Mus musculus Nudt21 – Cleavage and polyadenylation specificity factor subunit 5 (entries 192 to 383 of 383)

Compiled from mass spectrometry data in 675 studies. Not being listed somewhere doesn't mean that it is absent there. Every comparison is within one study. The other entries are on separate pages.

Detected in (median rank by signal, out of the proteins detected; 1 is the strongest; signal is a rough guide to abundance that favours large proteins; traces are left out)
colon epithelium (Mus musculus with Citrobacter rodentium) [rank 1800 of 6300 (1 study)]
medial prefrontal cortex [rank 1100 of 2400 (1 study)]
LSK hematopoietic stem and progenitor cells [rank 890 of 1500 (1 study)]
ileum [rank 1800 of 6100 (1 study)]
N9 microglia [rank 1800 of 6300 (1 study)]
cardiac endothelial cells [rank 1100 of 2100 (1 study)]
Hoxb8-derived neutrophils [rank 1500 of 3900 (1 study)]
GT1-7 cells [rank 1400 of 3700 (1 study)]
peripheral nerve [rank 1300 of 2900 (1 study)]
hypothalamus [rank 1800 of 6200 (6 studies, 960 to 1900)]
KP-1 cells [rank 1400 of 3600 (1 study)]
forebrain [rank 2100 of 7600 (1 study)]
hepatocytes [rank 1900 of 6600 (3 studies, 1400 to 2200)]
gonadal white adipocytes [rank 2100 of 7600 (1 study)]
kidney abscess (Mus musculus with Staphylococcus aureus) [rank 1100 of 2100 (1 study)]
reprogrammed hepatocytes [rank 1500 of 3800 (1 study)]
submandibular gland [rank 1500 of 3900 (1 study)]
blastocyst [rank 1600 of 4300 (4 studies, 840 to 2200)]
morula [rank 1400 of 3300 (3 studies, 980 to 2500)]
brain [rank 1800 of 5300 (39 studies, middle half 1500 to 2200)]
naive CD8+ T cells [rank 1700 of 4700 (2 studies, 1000 to 2400)]
3T3-L1 adipocytes [rank 1300 of 3000 (1 study)]
nucleus accumbens [rank 1800 of 5400 (1 study)]
cortical astrocytes [rank 2000 of 6500 (1 study)]
cecum [rank 1600 of 4200 (1 study)]
frontal cortex [rank 1900 of 5400 (2 studies, 1400 to 2300)]
pericytes [rank 1900 of 5000 (1 study)]
bone marrow-derived macrophages (Mus musculus with Mycobacterium avium) [rank 1200 of 2100 (1 study)]
lineage-negative bone marrow cells [rank 1700 of 4000 (1 study)]
liver-recruited macrophages [rank 1800 of 4600 (1 study)]
brainstem [rank 1900 of 5000 (2 studies, 1300 to 2500)]
oocytes and preimplantation embryos [rank 1400 of 2600 (1 study)]
liver [rank 1900 of 5200 (65 studies, middle half 1700 to 2400)]
hippocampus [rank 1800 of 4400 (34 studies, middle half 1400 to 2000)]
hippocampal graft (Homo sapiens with Mus musculus) [rank 2400 of 7600 (1 study)]
MH22a cells [rank 2100 of 6300 (1 study)]
colon [rank 1600 of 3700 (10 studies, middle half 1400 to 2200)]
B16 cells [rank 2000 of 5600 (1 study)]
lens fiber cells [rank 1300 of 2300 (1 study)]
mesangial cells [rank 1600 of 3500 (1 study)]
synovial fluid cells [rank 1500 of 3100 (1 study)]
liver endothelial cells [rank 1800 of 4100 (1 study)]
kidney [rank 2000 of 5200 (22 studies, middle half 1400 to 2400)]
oocytes [rank 1900 of 4800 (2 studies, 1200 to 2600)]
saliva [rank 1400 of 2700 (1 study)]
natural killer cells [rank 1900 of 4600 (2 studies, 780 to 3000)]
epididymal white adipose tissue [rank 2100 of 5500 (4 studies, 1100 to 2300)]
sciatic nerve [rank 2100 of 5500 (6 studies, 1300 to 2500)]
thalamus [rank 2600 of 8800 (1 study)]
osteoclasts [rank 1700 of 3400 (1 study)]
embryo [rank 2100 of 5400 (2 studies, 1100 to 3100)]
cortico-hippocampal neurons [rank 1800 of 3800 (1 study)]
skeletal muscle [rank 2000 of 4600 (5 studies, 1300 to 3000)]
gonadal adipose tissue [rank 2300 of 6400 (1 study)]
TtT/GF cells [rank 1300 of 2000 (1 study)]
abscess interface (Mus musculus with Staphylococcus aureus) [rank 1400 of 2200 (1 study)]
brown adipose tissue [rank 2000 of 4700 (7 studies, 1100 to 2800)]
cerebral cortex [rank 2000 of 4800 (14 studies, middle half 1500 to 2100)]
glomerulus [rank 2100 of 5100 (4 studies, 1400 to 2600)]
subcutaneous white adipose tissue [rank 2300 of 6100 (3 studies, 1900 to 4000)]
heart [rank 2000 of 4700 (19 studies, middle half 1700 to 2400)]
visceral adipose tissue [rank 2400 of 6300 (2 studies, 1900 to 2800)]
glomerular endothelial cells [rank 1900 of 4000 (1 study)]
subcutaneous adipose tissue [rank 2400 of 6200 (2 studies, 2000 to 2800)]
small intestine epithelium [rank 2000 of 4200 (2 studies, 1100 to 2800)]
adipose tissue [rank 2400 of 6500 (1 study)]
tibialis anterior muscle [rank 1700 of 3000 (1 study)]
motor cortex [rank 1400 of 2100 (1 study)]
muscle satellite cells [rank 1600 of 2700 (1 study)]
bone marrow-derived dendritic cells [rank 1800 of 3200 (1 study)]
cortex [rank 2000 of 4200 (3 studies, 1300 to 3200)]
Hoxb8-FL cells [rank 1600 of 2600 (1 study)]
podocytes [rank 2400 of 5500 (2 studies, 1800 to 3100)]
circle of Willis [rank 2100 of 4000 (1 study)]
corpus callosum [rank 2300 of 5100 (2 studies, 2100 to 2600)]
spinal cord [rank 1900 of 3400 (4 studies, 1400 to 2700)]
kidney tubules [rank 2600 of 6100 (2 studies, 2000 to 3200)]
cardiomyocytes [rank 2600 of 5800 (2 studies, 2500 to 2700)]
fetal liver HSPCs [rank 2100 of 3800 (1 study)]
striatum [rank 2700 of 6100 (6 studies, 1400 to 4100)]
heart infarct border zone [rank 1900 of 2900 (1 study)]
cultured hippocampal neurons [rank 2300 of 4400 (1 study)]
liver sinusoidal endothelial cells [rank 2800 of 6500 (1 study)]
muscle [rank 2000 of 3500 (1 study)]
aorta [rank 2400 of 4400 (3 studies, 1400 to 2800)]
activated CD4+ T cells [rank 2400 of 4600 (2 studies, 2200 to 2600)]
mixed forebrain culture [rank 2100 of 3300 (1 study)]
soleus muscle [rank 2600 of 4900 (4 studies, 2200 to 3200)]
ventral tegmental area [rank 2200 of 3200 (1 study)]
quadriceps muscle [rank 2700 of 4700 (2 studies, 1800 to 3500)]
dentate gyrus [rank 2400 of 3800 (2 studies, 1900 to 3000)]
left atrium [rank 3000 of 5300 (2 studies, 2600 to 3300)]
right atrium [rank 3100 of 5500 (2 studies)]
heart left ventricle [rank 2800 of 4200 (3 studies, 1300 to 3500)]
gastrocnemius muscle [rank 2800 of 4100 (3 studies, 2300 to 3500)]
late 2-cell embryo [rank 3300 of 5200 (2 studies, 3100 to 3600)]
left ventricle [rank 3400 of 5200 (2 studies, 3100 to 3700)]
right ventricle [rank 3300 of 5000 (2 studies, 3200 to 3400)]
thoracic aorta [rank 4200 of 7900 (1 study)]
MII oocytes [rank 3500 of 5200 (2 studies, 3500 to 3600)]
ML-1 cells [rank 4700 of 7000 (1 study)]

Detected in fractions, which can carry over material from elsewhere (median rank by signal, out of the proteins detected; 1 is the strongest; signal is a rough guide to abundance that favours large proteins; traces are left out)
liver, nucleus [rank 180 of 2800 (1 study)]
embryonic fibroblasts, chromatin gradient fraction 5 [rank 88 of 570 (1 study)]
embryonic stem cells, nuclear extract [rank 220 of 3200 (2 studies, 200 to 230)]
brain, nucleus [rank 240 of 3100 (1 study)]
cortical cultures, culture medium (Mus musculus with Human alphaherpesvirus 1) [rank 220 of 2600 (1 study)]
brain, pericentric heterochromatin [rank 240 of 2800 (1 study)]
cortical cultures, culture medium [rank 260 of 2500 (1 study)]
mesothelial cells, membranes [rank 430 of 6000 (1 study)]
C2C12 cells, cytoplasm [rank 480 of 6900 (1 study)]
bone marrow, cytoplasm [rank 500 of 7300 (1 study)]
Engelbreth-Holm-Swarm sarcoma, extracellular matrix [rank 240 of 1600 (1 study)]
liver, pericentric heterochromatin [rank 290 of 2100 (1 study)]
pluripotent stem cells, chromatin [rank 480 of 5600 (1 study)]
C2C12 cells, nucleus [rank 560 of 5800 (1 study)]
embryonic fibroblasts, chromatin gradient fraction 4 [rank 320 of 1900 (1 study)]
pachytene/diplotene/diakinesis spermatocytes, chromatin [rank 360 of 2000 (1 study)]
hepatic stellate cells, membranes [rank 520 of 3900 (1 study)]
embryonic stem cells, nucleus [rank 540 of 4200 (3 studies, 120 to 660)]
small intestinal epithelial cells, membranes [rank 670 of 6400 (1 study)]
bone marrow, membranes [rank 860 of 8500 (1 study)]
J774 macrophages, light membranes [rank 610 of 3100 (1 study)]
retina, membranes [rank 720 of 4200 (1 study)]
early differentiated embryonic stem cells, chromatin [rank 770 of 4200 (1 study)]
T-cell blasts, exosomes [rank 710 of 3500 (1 study)]
embryonic stem cells, chromatin [rank 700 of 3400 (4 studies, 610 to 810)]
stem cells, chromatin [rank 860 of 4300 (1 study)]
bone marrow neutrophils, neutrophil extracellular traps (Mus musculus with SFTS virus) [rank 880 of 4200 (1 study)]
embryonic stem cells, cytosol [rank 800 of 3300 (1 study)]
pancreatic cancer cells, culture medium [rank 730 of 2800 (1 study)]
cortical neuron soma, soma [rank 1100 of 5800 (1 study)]
hepatic stellate cells, cytosol [rank 820 of 3100 (1 study)]
epiblast stem cells, chromatin [rank 970 of 4000 (1 study)]
frontal cortex, synaptosomes [rank 850 of 3000 (1 study)]
bone marrow neutrophils, neutrophil extracellular traps [rank 1100 of 4600 (1 study)]
kidney, nuclear extract [rank 1300 of 7200 (1 study)]
liver, nuclear extract [rank 1300 of 6500 (1 study)]
brain endothelial cells, extracellular vesicles [rank 1200 of 4900 (1 study)]
small intestinal epithelial cells, cytosol [rank 1300 of 4900 (1 study)]
gonadal white adipocytes, culture medium [rank 1700 of 6900 (1 study)]
lung, nuclear extract [rank 1700 of 7400 (1 study)]
cerebral cortex, cytosol [rank 2100 of 8200 (1 study)]
hippocampus, cytosol [rank 2300 of 7800 (1 study)]
brain microvessels, microvascular fragments [rank 2600 of 9100 (1 study)]

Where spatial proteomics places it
nucleus, non-chromatin [E14TG2a cells]
nucleus [liver]

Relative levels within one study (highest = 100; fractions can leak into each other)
thymus 100, spleen 76, lung 12
blastocyst 100, morula 52, 8-cell embryo 42, 4-cell embryo 31, down to late 1-cell embryo 23
microglia 100, BV-2 cells 27, cultured microglia 25
small intestine 100, large intestine 82, spleen 78, bone marrow 77, down to skeletal muscle 44
fractions of neural stem cells: nucleus 100, cytosol 56, whole 47
rod photoreceptors 100, cone photoreceptors 43, retina 25
fractions of 4T1 cells: large extracellular vesicles 100, 2800 g pellet 71, small extracellular vesicles 55, blebbisomes 34, down to motile vesicles 12

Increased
secreted proteins in concentrated culture supernatant of mouse 9091 pancreatic cancer cells | trametinib plus nintedanib (3 days) vs untreated | 3.3-fold (n=3)
secreted proteins in concentrated culture supernatant of mouse 9091 pancreatic cancer cells | trametinib plus nintedanib (7 days) vs untreated | 3.8-fold (n=3)
mouse embryonic stem cell-derived gastruloids | 72 h vs 0 h | 2.3-fold (n=3)
mouse embryonic stem cell-derived gastruloids | 96 h vs 0 h | 1.9-fold (n=3)
mouse embryonic stem cell-derived gastruloids | 120 h vs 0 h | 1.9-fold (n=3)
medium conditioned for 24 h by gonadal white adipose tissue adipocytes from high-fat-diet-fed mice | medium from Atg7 knockout adipocytes vs medium from wild type adipocytes, both on high-fat diet | 1.6-fold (n=4)
kidney of adult mice | unilateral ureteral obstruction vs sham operation | 3.2-fold (n=5)

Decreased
primary B cells from mouse lymph nodes, activated in culture | LPS + IL-4 stimulation vs naive | 1.8-fold (n=3)
primary B cells from mouse lymph nodes | activated vs naive | 1.5-fold (n=3)
CD19+ B cells sorted from lymph nodes of adult C57BL/6 mice | LPS and IL-4 (24 h) vs naive | 1.7-fold (n=3)
B cells purified from lymph nodes of adult C57BL/6 mice | anti-CD40 + IL-4 (40 h) vs naive | 1.7-fold (n=3)
B cells purified from lymph nodes of adult C57BL/6 mice | anti-IgM + anti-CD40 (40 h) vs naive | 1.5-fold (n=3)
B cells purified from lymph nodes of adult C57BL/6 mice | anti-IgM + anti-CD40 + IL-4 (40 h) vs naive | 1.5-fold (n=3)
B cells purified from lymph nodes of adult C57BL/6 mice | anti-IgM + IL-4 (40 h) vs naive | 1.7-fold (n=3)
brain of C57BL/6J mice | 4 weeks vs 1 week of age | 1.5-fold (n=9)
mouse embryonic fibroblasts and early iPSC colonies during reprogramming with Yamanaka factors | day 3 vs day 0 of reprogramming, CYLD-deficient | 1.8-fold (n=3)
immortalized bone-marrow-derived macrophages from mice | Pam3CSK4 (100 ng/mL, 6 h) vs untreated | 2.5-fold (n=3)
immortalized bone-marrow-derived macrophages from mice | transfected Kdo2-lipid A (1 ng/mL, 24 h) vs untreated | 1.7-fold (n=3)
immortalized bone-marrow-derived macrophages from mice | Pam3CSK4 priming then transfected Kdo2-lipid A vs untreated | 1.9-fold (n=3)
immortalized bone-marrow-derived macrophages from mice | Pam3CSK4 priming then transfected lipid IVa vs untreated | 1.9-fold (n=3)
kidney of C57BL/6J mice | 4 weeks vs 1 week of age | 1.8-fold (n=10)
oocytes isolated from mouse ovaries | postnatal day 5 vs day 2 | 1.8-fold (n=6)
oocytes isolated from mouse ovaries | postnatal day 15 vs day 10 | 2.5-fold (n=6)
pancreatic islets of female mice | beta-cell Vps41 knockout vs floxed control | 1.6-fold (n=3)

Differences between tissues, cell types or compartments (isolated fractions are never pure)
extracellular vesicles from mouse 4T1 breast cancer cells | MoVes vs small EVs | 3.8-fold lower (n=3)
extracellular vesicles from mouse 4T1 breast cancer cells | MoVes vs large EVs | 9-fold lower (n=3)
Mus musculus | GFP-positive interneurons vs GFP-negative cells, both from sham mice | 2-fold higher (n=6)
Mus musculus | dentate gyrus granule cells vs CA pyramidal cells | 1.8-fold higher (n=2)
fractions of E14 mouse embryonic stem cells | nuclear extract vs cytosolic fraction | 3.6-fold higher (n=2)
Mus musculus | kidney vs brain | 1.3-fold lower (n=2)
Mus musculus | liver vs brain | 1.4-fold lower (n=2)
mouse neural stem cells | nucleus vs whole cell input | 2.1-fold higher (n=4)
mouse neural stem cells | nucleus vs cytosol | 1.7-fold higher (n=4)
Mus musculus | pDC vs cDC2 | 2.4-fold higher (n=4)
Mus musculus | outer nuclear layer vs photoreceptor segments, in control mice | 3.6-fold higher (n=6)
Mus musculus T-cell blasts | TIS vs parental cell lysate | 10-fold lower (n=3)
Mus musculus T-cell blasts | exosomes vs parental cell lysate | 3-fold lower (n=3)
Mus musculus T-cell blasts | TIS vs parental cell lysate | 5-fold lower (n=3)

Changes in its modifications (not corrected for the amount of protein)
Y40 phosphorylation (Q9CQF3): mouse NMuMG mammary epithelial cells stably expressing the indicated construct | Fgfr2 lacking exon 18 fused to Bicc1 vs full-length Fgfr2 fused to Bicc1 | 3.3-fold higher (n=3)